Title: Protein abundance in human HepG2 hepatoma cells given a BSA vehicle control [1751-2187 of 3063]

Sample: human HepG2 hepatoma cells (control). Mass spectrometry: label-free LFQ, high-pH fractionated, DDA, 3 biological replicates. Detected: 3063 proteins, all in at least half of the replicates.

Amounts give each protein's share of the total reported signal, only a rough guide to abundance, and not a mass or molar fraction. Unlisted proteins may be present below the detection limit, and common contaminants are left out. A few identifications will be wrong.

gene_name	name	amount (ppm)	seen_in
NCOA5	Nuclear receptor coactivator 5	78	2/3
PHF3	PHD finger protein 3	78	3/3
COQ8A	Atypical kinase COQ8A, mitochondrial	77	3/3
SFXN3	Sideroflexin-3	77	3/3
TTC27	Tetratricopeptide repeat protein 27	77	3/3
TMX2	Thioredoxin-related transmembrane protein 2	77	3/3
PIN4	Peptidyl-prolyl cis-trans isomerase NIMA-interacting 4	77	2/3
VPS25	Vacuolar protein-sorting-associated protein 25	77	2/3
GSPT1	Eukaryotic peptide chain release factor GTP-binding subunit ERF3A	77	2/3
SUMF2	Inactive C-alpha-formylglycine-generating enzyme 2	77	2/3
TRNT1	CCA tRNA nucleotidyltransferase 1, mitochondrial	77	3/3
APOL2	Apolipoprotein L2	77	2/3
IWS1	Protein IWS1 homolog	77	3/3
GAK	Cyclin-G-associated kinase	77	3/3
PPIH	Peptidyl-prolyl cis-trans isomerase H	77	2/3
NDUFV2	NADH dehydrogenase [ubiquinone] flavoprotein 2, mitochondrial	76	3/3
POLRMT	DNA-directed RNA polymerase, mitochondrial	76	2/3
PPME1	Protein phosphatase methylesterase 1	76	2/3
AK1	Adenylate kinase isoenzyme 1	76	2/3
CASP8	Caspase-8	76	3/3
MRPL1	Large ribosomal subunit protein uL1m	76	3/3
CCDC124	Coiled-coil domain-containing protein 124	76	3/3
MALT1	Mucosa-associated lymphoid tissue lymphoma translocation protein 1	76	3/3
PLAA	Phospholipase A-2-activating protein	76	3/3
SEC24D	Protein transport protein Sec24D	76	3/3
PDXK	Pyridoxal kinase	76	3/3
GIPC2	PDZ domain-containing protein GIPC2	76	3/3
CDK6	Cyclin-dependent kinase 6	75	3/3
U2AF1	Splicing factor U2AF 35 kDa subunit	75	2/3
ZW10	Centromere/kinetochore protein zw10 homolog	75	3/3
CEACAM1	Cell adhesion molecule CEACAM1	75	2/3
NOC2L	Nucleolar complex protein 2 homolog	75	3/3
MRPL4	Large ribosomal subunit protein uL4m	75	2/3
NACC1	Nucleus accumbens-associated protein 1	75	3/3
GPATCH4	G patch domain-containing protein 4	75	2/3
ACOT7	Cytosolic acyl coenzyme A thioester hydrolase	75	3/3
PNP	Purine nucleoside phosphorylase	74	3/3
ARHGEF16	Rho guanine nucleotide exchange factor 16	74	2/3
DRG2	Developmentally-regulated GTP-binding protein 2	74	2/3
PCYT1A	Choline-phosphate cytidylyltransferase A	74	3/3
MRPL40	Large ribosomal subunit protein mL40	74	2/3
AACS	Acetoacetyl-CoA synthetase	74	2/3
TUBGCP2	Gamma-tubulin complex component 2	74	3/3
CTNNBL1	Beta-catenin-like protein 1	74	3/3
PPP2R2A	Serine/threonine-protein phosphatase 2A 55 kDa regulatory subunit B alpha isoform	74	3/3
GSDME	Gasdermin-E	74	3/3
ARMC6	Armadillo repeat-containing protein 6	74	3/3
TRIP13	Pachytene checkpoint protein 2 homolog	74	3/3
COPS2	COP9 signalosome complex subunit 2	74	2/3
KIF11	Kinesin-like protein KIF11	74	3/3
CDS2	Phosphatidate cytidylyltransferase 2	74	3/3
GATB	Glutamyl-tRNA(Gln) amidotransferase subunit B, mitochondrial	73	2/3
ARID1A	AT-rich interactive domain-containing protein 1A	73	3/3
MMS19	MMS19 nucleotide excision repair protein homolog	73	3/3
SORBS1	Sorbin and SH3 domain-containing protein 1	73	3/3
ARPC5L	Actin-related protein 2/3 complex subunit 5-like protein	73	3/3
RAD21	Double-strand-break repair protein rad21 homolog	73	3/3
HTATSF1	17S U2 SnRNP complex component HTATSF1	73	3/3
OXR1	Oxidation resistance protein 1	73	3/3
USP28	Ubiquitin carboxyl-terminal hydrolase 28	73	3/3
MRPL47	Large ribosomal subunit protein uL29m	73	3/3
RAP1GDS1	Rap1 GTPase-GDP dissociation stimulator 1	73	3/3
PFDN5	Prefoldin subunit 5	72	2/3
SOWAHC	Ankyrin repeat domain-containing protein SOWAHC	72	3/3
GYS1	Glycogen [starch] synthase, muscle	72	3/3
EPHX2	Bifunctional epoxide hydrolase 2	72	2/3
RTF2	Replication termination factor 2	72	3/3
UBL4A	Ubiquitin-like protein 4A	72	3/3
CST3	Cystatin-C	72	2/3
COX20	Cytochrome c oxidase assembly protein COX20, mitochondrial	72	3/3
FAM98A	Protein FAM98A	72	3/3
LSM14B	Protein LSM14 homolog B	72	3/3
TMCO1	Calcium load-activated calcium channel	72	2/3
MRPL22	Large ribosomal subunit protein uL22m	71	3/3
SPCS3	Signal peptidase complex subunit 3	71	2/3
LSR	Lipolysis-stimulated lipoprotein receptor	71	3/3
KDM3B	Lysine-specific demethylase 3B	71	3/3
SLC25A4	ADP/ATP translocase 1	71	2/3
PYCARD	Apoptosis-associated speck-like protein containing a CARD	71	3/3
ORM1	Alpha-1-acid glycoprotein 1	71	2/3
ATM	Serine-protein kinase ATM	71	3/3
MAD1L1	Mitotic spindle assembly checkpoint protein MAD1	71	3/3
NUCKS1	Nuclear ubiquitous casein and cyclin-dependent kinase substrate 1	71	2/3
KYNU	Kynureninase	71	3/3
SF3B4	Splicing factor 3B subunit 4	71	2/3
NFU1	NFU1 iron-sulfur cluster scaffold homolog, mitochondrial	71	2/3
EEF1E1	Eukaryotic translation elongation factor 1 epsilon-1	70	2/3
WASHC2A/WASHC2C	WASH complex subunit 2A	70	3/3
NOL7	U3 small nucleolar RNA-associated protein NOL7	70	2/3
ATG3	Ubiquitin-like-conjugating enzyme ATG3	70	3/3
MRPS10	Small ribosomal subunit protein uS10m	70	2/3
GOLGA5	Golgin subfamily A member 5	70	3/3
PPAT	Amidophosphoribosyltransferase	70	3/3
ALDH9A1	4-trimethylaminobutyraldehyde dehydrogenase	70	3/3
WBP11	WW domain-binding protein 11	70	3/3
ADI1	Acireductone dioxygenase	70	2/3
IKBIP	Inhibitor of nuclear factor kappa-B kinase-interacting protein	70	3/3
COG1	Conserved oligomeric Golgi complex subunit 1	70	3/3
SMARCC1	SWI/SNF complex subunit SMARCC1	70	2/3
ITGA2	Integrin alpha-2	69	3/3
DDX52	Probable ATP-dependent RNA helicase DDX52	69	2/3
HMGCL	Hydroxymethylglutaryl-CoA lyase, mitochondrial	69	3/3
RBM10	RNA-binding protein 10	69	2/3
EMC1	ER membrane protein complex subunit 1	69	2/3
DIS3L2	DIS3-like exonuclease 2	69	2/3
COPE	Coatomer subunit epsilon	69	3/3
LAMB2	Laminin subunit beta-2	69	3/3
ACTR2	Actin-related protein 2	69	3/3
METAP2	Methionine aminopeptidase 2	69	3/3
MGME1	Mitochondrial genome maintenance exonuclease 1	69	3/3
APPL1	DCC-interacting protein 13-alpha	68	3/3
HGD	Homogentisate 1,2-dioxygenase	68	2/3
SMAP2	Stromal membrane-associated protein 2	68	3/3
RNF214	RING finger protein 214	68	3/3
ARAP1	Arf-GAP with Rho-GAP domain, ANK repeat and PH domain-containing protein 1	68	3/3
WDR77	Methylosome protein WDR77	68	2/3
DAB2	Disabled homolog 2	68	3/3
INTS1	Integrator complex subunit 1	68	3/3
PPP2R5D	Serine/threonine-protein phosphatase 2A 56 kDa regulatory subunit delta isoform	68	3/3
ATP13A1	Endoplasmic reticulum transmembrane helix translocase	68	3/3
RTF1	RNA polymerase-associated protein RTF1 homolog	68	3/3
TMOD3	Tropomodulin-3	68	3/3
UQCC2	Ubiquinol-cytochrome c reductase complex assembly factor 2	68	2/3
PRP4K	Serine/threonine-protein kinase PRP4 homolog	68	3/3
NUDCD1	NudC domain-containing protein 1	68	3/3
PUM1	Pumilio homolog 1	68	2/3
RPF2	Ribosome production factor 2 homolog	68	3/3
CLU	Clusterin	68	3/3
UBAP2	Ubiquitin-associated protein 2	67	3/3
CLPP	ATP-dependent Clp protease proteolytic subunit, mitochondrial	67	2/3
NDUFA12	NADH dehydrogenase [ubiquinone] 1 alpha subcomplex subunit 12	67	2/3
TAF4	Transcription initiation factor TFIID subunit 4	67	2/3
WDR3	WD repeat-containing protein 3	67	3/3
AP3S1	AP-3 complex subunit sigma-1	67	3/3
CEP43	Centrosomal protein 43	67	3/3
TRA2A	Transformer-2 protein homolog alpha	67	2/3
TOMM22	Mitochondrial import receptor subunit TOM22 homolog	67	2/3
MRPL49	Large ribosomal subunit protein mL49	66	2/3
KIF13B	Kinesin-like protein KIF13B	66	3/3
ESYT2	Extended synaptotagmin-2	66	3/3
KNTC1	Kinetochore-associated protein 1	66	3/3
DIP2B	Disco-interacting protein 2 homolog B	66	3/3
ARHGEF1	Rho guanine nucleotide exchange factor 1	66	3/3
TBRG4	FAST kinase domain-containing protein 4	66	3/3
RNF20	E3 ubiquitin-protein ligase BRE1A	66	3/3
CERS2	Ceramide synthase 2	66	2/3
RDH14	Retinol dehydrogenase 14	66	3/3
NDUFA7	NADH dehydrogenase [ubiquinone] 1 alpha subcomplex subunit 7	66	2/3
MCRIP1	Mapk-regulated corepressor-interacting protein 1	66	3/3
AGXT	Alanine--glyoxylate aminotransferase	65	2/3
EIF2B2	Translation initiation factor eIF2B subunit beta	65	3/3
RCN2	Reticulocalbin-2	65	3/3
MORF4L1	Mortality factor 4-like protein 1	65	3/3
VDAC3	Non-selective voltage-gated ion channel VDAC3	65	3/3
ARFGAP3	ADP-ribosylation factor GTPase-activating protein 3	65	3/3
GLYR1	Cytokine-like nuclear factor N-PAC	65	3/3
HPRT1	Hypoxanthine-guanine phosphoribosyltransferase	65	2/3
PPP1R21	Protein phosphatase 1 regulatory subunit 21	65	3/3
HM13	Signal peptide peptidase	65	3/3
ACOT9	Acyl-coenzyme A thioesterase 9, mitochondrial	65	2/3
EIF1AX/EIF1AY	Eukaryotic translation initiation factor 1A, X-chromosomal	65	2/3
KIF2C	Kinesin-like protein KIF2C	65	3/3
PMM2	Phosphomannomutase 2	65	3/3
CIAO2B	Cytosolic iron-sulfur assembly component 2B	65	3/3
SRPRA	Signal recognition particle receptor subunit alpha	65	3/3
ITPRID2	Protein ITPRID2	65	3/3
TSG101	Tumor susceptibility gene 101 protein	65	3/3
RAB14	Ras-related protein Rab-14	65	2/3
DNAAF5	Dynein axonemal assembly factor 5	65	3/3
SNRPB2	U2 small nuclear ribonucleoprotein B''	65	2/3
RRP1B	Ribosomal RNA processing protein 1 homolog B	64	3/3
LUC7L	Putative RNA-binding protein Luc7-like 1	64	3/3
B4GAT1	Beta-1,4-glucuronyltransferase 1	64	2/3
PIGS	GPI-anchor transamidase component PIGS	64	3/3
NUP133	Nuclear pore complex protein Nup133	64	3/3
SEC61A1/SEC61A2	Protein transport protein Sec61 subunit alpha isoform 1	64	2/3
PLBD2	Putative phospholipase B-like 2	64	3/3
SCYL1	N-terminal kinase-like protein	64	3/3
ZC3H4	Zinc finger CCCH domain-containing protein 4	64	3/3
PTPN1	Tyrosine-protein phosphatase non-receptor type 1	64	3/3
PNO1	RNA-binding protein PNO1	64	2/3
SAP18	Histone deacetylase complex subunit SAP18	64	3/3
TRMT112	Multifunctional methyltransferase subunit TRM112-like protein	63	3/3
GNPDA1	Glucosamine-6-phosphate deaminase 1	63	3/3
ZNF326	DBIRD complex subunit ZNF326	63	2/3
EXOC4	Exocyst complex component 4	63	3/3
NUP62	Nuclear pore glycoprotein p62	63	2/3
CTBP1	C-terminal-binding protein 1	63	2/3
ZCCHC8	Zinc finger CCHC domain-containing protein 8	63	3/3
EIF1B/EIF1	Eukaryotic translation initiation factor 1b	63	2/3
FNDC3B	Fibronectin type III domain-containing protein 3B	63	3/3
PON2	Serum paraoxonase/arylesterase 2	63	3/3
IRGQ	Immunity-related GTPase family Q protein	63	3/3
GGCX	Vitamin K-dependent gamma-carboxylase	63	3/3
PARN	Poly(A)-specific ribonuclease PARN	63	3/3
NCAPH	Condensin complex subunit 2	62	3/3
ACAD10	Acyl-CoA dehydrogenase family member 10	62	3/3
NUDT16L1	Tudor-interacting repair regulator protein	62	3/3
GMPPB	Mannose-1-phosphate guanylyltransferase catalytic subunit beta	62	3/3
RNMT	mRNA cap guanine-N(7) methyltransferase	62	3/3
AIFM2	Ferroptosis suppressor protein 1	62	2/3
RPE	Ribulose-phosphate 3-epimerase	62	2/3
VPS4A	Vacuolar protein sorting-associated protein 4A	62	2/3
WTAP	Pre-mRNA-splicing regulator WTAP	62	3/3
RABL6	Rab-like protein 6	61	3/3
MAPRE2	Microtubule-associated protein RP/EB family member 2	61	2/3
NAA25	N-alpha-acetyltransferase 25, NatB auxiliary subunit	61	2/3
DDX10	Probable ATP-dependent RNA helicase DDX10	61	3/3
SGPL1	Sphingosine-1-phosphate lyase 1	61	3/3
EXOSC8	Exosome complex component RRP43	61	3/3
GPKOW	G-patch domain and KOW motifs-containing protein	61	3/3
HINT1	Adenosine 5'-monophosphoramidase HINT1	61	2/3
RRP8	Ribosomal RNA-processing protein 8	61	3/3
MAN2A1	Alpha-mannosidase 2	61	3/3
ANLN	Anillin	61	3/3
STX12	Syntaxin-12	61	2/3
ATP6AP1	V-type proton ATPase subunit S1	60	3/3
CRYBG1	Beta/gamma crystallin domain-containing protein 1	60	3/3
TSNAX	Translin-associated protein X	60	2/3
MRPS31	Small ribosomal subunit protein mS31	60	2/3
DCXR	L-xylulose reductase	60	2/3
COQ5	2-methoxy-6-polyprenyl-1,4-benzoquinol methylase, mitochondrial	60	2/3
UBFD1	Ubiquitin domain-containing protein UBFD1	60	3/3
SKIC3	Superkiller complex protein 3	60	3/3
CSNK2B	Casein kinase II subunit beta	60	2/3
MYO1E	Unconventional myosin-Ie	60	3/3
RBPMS	RNA-binding protein with multiple splicing	60	3/3
UBQLN4	Ubiquilin-4	60	3/3
AAMP	Angio-associated migratory cell protein	59	3/3
GNB1	Guanine nucleotide-binding protein G(I)/G(S)/G(T) subunit beta-1	59	2/3
TMX3	Protein disulfide-isomerase TMX3	59	3/3
AARSD1	Alanyl-tRNA editing protein Aarsd1	59	3/3
ARHGEF40	Rho guanine nucleotide exchange factor 40	59	3/3
NUP88	Nuclear pore complex protein Nup88	59	3/3
GCLM	Glutamate--cysteine ligase regulatory subunit	59	3/3
TCAF1	TRPM8 channel-associated factor 1	59	2/3
SURF6	Surfeit locus protein 6	59	2/3
RNF40	E3 ubiquitin-protein ligase BRE1B	59	3/3
HTT	Huntingtin	59	3/3
GNAS	Guanine nucleotide-binding protein G(s) subunit alpha isoforms short	59	2/3
TRIM24	Transcription intermediary factor 1-alpha	59	2/3
CCDC43	Coiled-coil domain-containing protein 43	58	2/3
TRIM47	E3 ubiquitin-protein ligase TRIM47	58	2/3
AP3M1	AP-3 complex subunit mu-1	58	3/3
WDR74	WD repeat-containing protein 74	58	3/3
PI4KA	Phosphatidylinositol 4-kinase alpha	58	2/3
TMED10	Transmembrane emp24 domain-containing protein 10	58	2/3
MCMBP	Mini-chromosome maintenance complex-binding protein	58	2/3
UTP6	U3 small nucleolar RNA-associated protein 6 homolog	58	3/3
MTA1	Metastasis-associated protein MTA1	58	3/3
AATF	Protein AATF	58	3/3
EMD	Emerin	58	3/3
ABI2	Abl interactor 2	58	2/3
RPL10	Large ribosomal subunit protein uL16	58	2/3
MAGI1	Membrane-associated guanylate kinase, WW and PDZ domain-containing protein 1	58	3/3
PRKCA	Protein kinase C alpha type	58	3/3
DNAJC10	DnaJ homolog subfamily C member 10	57	2/3
UNC45A	Protein unc-45 homolog A	57	3/3
UBA3	NEDD8-activating enzyme E1 catalytic subunit	57	2/3
LACTB	Serine beta-lactamase-like protein LACTB, mitochondrial	57	3/3
TLE1/TLE4	Transducin-like enhancer protein 1	57	3/3
FBXO2	F-box only protein 2	57	3/3
LUZP1	Leucine zipper protein 1	57	3/3
COBLL1	Cordon-bleu protein-like 1	57	3/3
CLCC1	Chloride channel CLIC-like protein 1	57	3/3
CORO1B	Coronin-1B	57	2/3
STUB1	E3 ubiquitin-protein ligase CHIP	57	3/3
NXN	Nucleoredoxin	57	3/3
PSME2	Proteasome activator complex subunit 2	57	2/3
DLGAP4	Disks large-associated protein 4	57	3/3
FTO	Alpha-ketoglutarate-dependent dioxygenase FTO	57	2/3
CCDC86	Coiled-coil domain-containing protein 86	57	3/3
DSTN	Destrin	56	2/3
PAFAH1B3	Platelet-activating factor acetylhydrolase IB subunit alpha1	56	2/3
PREB	Guanine nucleotide-exchange factor SEC12	56	2/3
DYNC1LI1	Cytoplasmic dynein 1 light intermediate chain 1	56	2/3
ACSL1	Long-chain-fatty-acid--CoA ligase 1	56	3/3
GAR1	H/ACA ribonucleoprotein complex subunit 1	56	2/3
DNAJC9	DnaJ homolog subfamily C member 9	56	2/3
GOLGA4	Golgin subfamily A member 4	56	3/3
TBC1D9B	TBC1 domain family member 9B	56	3/3
INF2	Inverted formin-2	56	3/3
ARFIP1	Arfaptin-1	56	3/3
INTS9	Integrator complex subunit 9	56	3/3
CDK11B	Cyclin-dependent kinase 11B	56	2/3
AP1S1	AP-1 complex subunit sigma-1A	56	2/3
BCL2L1	Bcl-2-like protein 1	56	2/3
COG7	Conserved oligomeric Golgi complex subunit 7	56	3/3
SETD3	Actin-histidine N-methyltransferase	56	2/3
RAE1	mRNA export factor RAE1	55	2/3
ATP6V0D1	V-type proton ATPase subunit d 1	55	2/3
PITPNA	Phosphatidylinositol transfer protein alpha isoform	55	2/3
YBX3	Y-box-binding protein 3	55	2/3
BABAM1	BRISC and BRCA1-A complex member 1	55	2/3
EIF2B4	Translation initiation factor eIF2B subunit delta	55	2/3
EEF2K	Eukaryotic elongation factor 2 kinase	55	3/3
QTRT1	Queuine tRNA-ribosyltransferase catalytic subunit 1	55	3/3
HSPA14	Heat shock 70 kDa protein 14	55	3/3
GOLGA3	Golgin subfamily A member 3	55	3/3
LRRC40	Leucine-rich repeat-containing protein 40	55	2/3
LMAN1	Protein ERGIC-53	55	2/3
GNE	Bifunctional UDP-N-acetylglucosamine 2-epimerase/N-acetylmannosamine kinase	55	3/3
CLPB	Mitochondrial disaggregase	54	3/3
GCC2	GRIP and coiled-coil domain-containing protein 2	54	3/3
CAMSAP3	Calmodulin-regulated spectrin-associated protein 3	54	3/3
FAM114A1	Protein NOXP20	54	2/3
COQ9	Ubiquinone biosynthesis protein COQ9, mitochondrial	54	2/3
HNRNPLL	Heterogeneous nuclear ribonucleoprotein L-like	54	2/3
HSPA12A	Heat shock 70 kDa protein 12A	54	3/3
STK4	Serine/threonine-protein kinase 4	54	2/3
SHPK	Sedoheptulokinase	54	3/3
PDLIM5	PDZ and LIM domain protein 5	54	2/3
CAB39	Calcium-binding protein 39	54	3/3
KPNA1	Importin subunit alpha-5	54	3/3
SBNO1	Protein strawberry notch homolog 1	54	3/3
MYO5B	Unconventional myosin-Vb	54	3/3
DLG1	Disks large homolog 1	54	3/3
PDK3	[Pyruvate dehydrogenase (acetyl-transferring)] kinase isozyme 3, mitochondrial	54	3/3
AUP1	Lipid droplet-regulating VLDL assembly factor AUP1	54	3/3
MTX1	Metaxin-1	54	3/3
RETSAT	All-trans-retinol 13,14-reductase	54	3/3
CARM1	Histone-arginine methyltransferase CARM1	54	3/3
BRD4	Bromodomain-containing protein 4	54	3/3
PDXP	Chronophin	54	2/3
M6PR	Cation-dependent mannose-6-phosphate receptor	53	2/3
VBP1	Prefoldin subunit 3	53	2/3
FAF1	FAS-associated factor 1	53	3/3
ATP6V1E1	V-type proton ATPase subunit E 1	53	3/3
PTPN23	Tyrosine-protein phosphatase non-receptor type 23	53	3/3
FHOD1	FH1/FH2 domain-containing protein 1	53	3/3
LNPK	Endoplasmic reticulum junction formation protein lunapark	53	3/3
NXF1	Nuclear RNA export factor 1	53	2/3
MRPS35	Small ribosomal subunit protein mS35	53	2/3
UBTF	Nucleolar transcription factor 1	53	3/3
SRSF11	Serine/arginine-rich splicing factor 11	53	3/3
ILVBL	2-hydroxyacyl-CoA lyase 2	53	2/3
IFNGR1	Interferon gamma receptor 1	53	3/3
ENY2	Transcription and mRNA export factor ENY2	53	2/3
SLC4A1AP	Kanadaptin	52	3/3
STK26	Serine/threonine-protein kinase 26	52	3/3
GTPBP6	Putative GTP-binding protein 6	52	3/3
RAB3GAP2	Rab3 GTPase-activating protein non-catalytic subunit	52	3/3
LEMD2	LEM domain-containing protein 2	52	3/3
SELENBP1	Methanethiol oxidase	52	3/3
ABCB1	ATP-dependent translocase ABCB1	52	3/3
QNG1	Queuosine 5'-phosphate N-glycosylase/hydrolase	52	2/3
ENAH	Protein enabled homolog	52	3/3
FANCD2	Fanconi anemia group D2 protein	52	2/3
SLC38A2	Sodium-coupled neutral amino acid symporter 2	52	2/3
ATE1	Arginyl-tRNA--protein transferase 1	52	3/3
TBL1XR1	F-box-like/WD repeat-containing protein TBL1XR1	52	2/3
TTC28	Tetratricopeptide repeat protein 28	52	3/3
UBE3C	Ubiquitin-protein ligase E3C	52	3/3
WDR5	WD repeat-containing protein 5	52	3/3
YTHDF3	YTH domain-containing family protein 3	52	2/3
ABCC2	ATP-binding cassette sub-family C member 2	52	3/3
CHCHD5	Coiled-coil-helix-coiled-coil-helix domain-containing protein 5	52	2/3
PUM3	Pumilio homolog 3	52	3/3
NOP53	Ribosome biogenesis protein NOP53	51	3/3
P3H3	Prolyl 3-hydroxylase 3	51	3/3
MMAB	Corrinoid adenosyltransferase MMAB	51	2/3
EPB41	Protein 4.1	51	3/3
CCDC9	Coiled-coil domain-containing protein 9	51	3/3
SERPINF1	Pigment epithelium-derived factor	51	2/3
MRPS28	Small ribosomal subunit protein bS1m	51	2/3
RHOT2	Mitochondrial Rho GTPase 2	51	3/3
ANKZF1	tRNA endonuclease ANKZF1	51	3/3
NTPCR	Cancer-related nucleoside-triphosphatase	51	2/3
NT5DC1	5'-nucleotidase domain-containing protein 1	51	2/3
RPRD1A	Regulation of nuclear pre-mRNA domain-containing protein 1A	50	3/3
URB1	Nucleolar pre-ribosomal-associated protein 1	50	3/3
EGLN1	Egl nine homolog 1	50	2/3
TM9SF2	Transmembrane 9 superfamily member 2	50	2/3
COG2	Conserved oligomeric Golgi complex subunit 2	50	2/3
BCKDHA	2-oxoisovalerate dehydrogenase subunit alpha, mitochondrial	50	3/3
MPHOSPH10	U3 small nucleolar ribonucleoprotein protein MPP10	50	2/3
DOCK7	Dedicator of cytokinesis protein 7	50	3/3
WFS1	Wolframin	50	3/3
BPTF	Nucleosome-remodeling factor subunit BPTF	50	3/3
DDX51	ATP-dependent RNA helicase DDX51	50	3/3
SUGP1	SURP and G-patch domain-containing protein 1	50	3/3
COL18A1	Collagen alpha-1(XVIII) chain	50	3/3
ZGPAT	Zinc finger CCCH-type with G patch domain-containing protein	50	3/3
HDGFL2	Hepatoma-derived growth factor-related protein 2	50	2/3
ZC3H11A	Zinc finger CCCH domain-containing protein 11A	50	3/3
AASS	Alpha-aminoadipic semialdehyde synthase, mitochondrial	50	2/3
NAGLU	Alpha-N-acetylglucosaminidase	50	3/3
TRIP10	Cdc42-interacting protein 4	50	2/3
UBQLN2	Ubiquilin-2	50	3/3
NCKAP1	Nck-associated protein 1	50	2/3
DNAJC13	DnaJ homolog subfamily C member 13	50	3/3
CDC27	Cell division cycle protein 27 homolog	49	2/3
CHP1	Calcineurin B homologous protein 1	49	3/3
LSM14A	Protein LSM14 homolog A	49	3/3
UTP15	U3 small nucleolar RNA-associated protein 15 homolog	49	3/3
TXNDC12	Thioredoxin domain-containing protein 12	49	3/3
PPP5C	Serine/threonine-protein phosphatase 5	49	3/3
SLC7A5	Large neutral amino acids transporter small subunit 1	49	2/3
SF3A2	Splicing factor 3A subunit 2	49	2/3
CUL5	Cullin-5	49	3/3
EPS15	Epidermal growth factor receptor substrate 15	49	3/3
CLIP1	CAP-Gly domain-containing linker protein 1	49	2/3
GTPBP10	GTP-binding protein 10	49	3/3
NOSIP	Nitric oxide synthase-interacting protein	48	3/3
CTR9	RNA polymerase-associated protein CTR9 homolog	48	2/3
DPF2	Zinc finger protein ubi-d4	48	3/3
EIF2B1	Translation initiation factor eIF2B subunit alpha	48	2/3
SNRPD3	Small nuclear ribonucleoprotein Sm D3	48	2/3
POGLUT1	Protein O-glucosyltransferase 1	48	3/3
DHX16	Pre-mRNA-splicing factor ATP-dependent RNA helicase DHX16	48	3/3
CTPS2	CTP synthase 2	48	2/3
SARDH	Sarcosine dehydrogenase, mitochondrial	48	3/3
AP3D1	AP-3 complex subunit delta-1	48	3/3
SPCS1	Signal peptidase complex subunit 1	48	2/3
MRPL46	Large ribosomal subunit protein mL46	48	3/3
SNRPF	Small nuclear ribonucleoprotein F	48	2/3
HAUS6	HAUS augmin-like complex subunit 6	48	3/3
GSK3A	Glycogen synthase kinase-3 alpha	47	3/3
MPG	DNA-3-methyladenine glycosylase	47	3/3
GPD1L	Glycerol-3-phosphate dehydrogenase 1-like protein	47	2/3
ZNF512	Zinc finger protein 512	47	3/3
NUDT4B	Diphosphoinositol polyphosphate phosphohydrolase NUDT4B	47	2/3
UPF2	Regulator of nonsense transcripts 2	47	3/3
ABCF3	ATP-binding cassette sub-family F member 3	47	3/3
CAST	Calpastatin	47	2/3
COG6	Conserved oligomeric Golgi complex subunit 6	47	3/3
ATG4B	Cysteine protease ATG4B	47	3/3
COPG2	Coatomer subunit gamma-2	47	3/3
PALM	Paralemmin-1	47	3/3
THOC6	THO complex subunit 6	47	2/3
SMNDC1	Survival of motor neuron-related-splicing factor 30	47	2/3
WDR33	pre-mRNA 3' end processing protein WDR33	47	2/3
PWP2	Periodic tryptophan protein 2 homolog	47	2/3
NCAPG	Condensin complex subunit 3	47	3/3
NUP43	Nucleoporin Nup43	46	3/3
PPA2	Inorganic pyrophosphatase 2, mitochondrial	46	3/3
MRI1	Methylthioribose-1-phosphate isomerase	46	2/3